**ATP-dependent rRNA helicase spb4 (spb4), Schizosaccharomyces pombe**

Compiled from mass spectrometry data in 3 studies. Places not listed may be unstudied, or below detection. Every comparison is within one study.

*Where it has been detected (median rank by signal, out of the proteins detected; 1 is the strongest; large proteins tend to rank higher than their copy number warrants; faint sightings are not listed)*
- cultured cells	rank 1600 of 3600 (1 study)

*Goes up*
- fission yeast p41-nmt1:slp1 cells grown in EMM; thiamine (6 h, slp1 repression) vs 0 h: 1.7-fold (n=4)

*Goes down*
- Schizosaccharomyces pombe whole-cell lysates; phosphate-free medium for 4 h vs before starvation: 1.5-fold
- Schizosaccharomyces pombe whole-cell lysates; phosphate-free medium for 8 h vs before starvation: 2.4-fold
- Schizosaccharomyces pombe whole-cell lysates; phosphate-free medium for 12 h vs before starvation: 2.4-fold
- Schizosaccharomyces pombe whole-cell lysates; phosphate-free medium for 24 h vs before starvation: 2-fold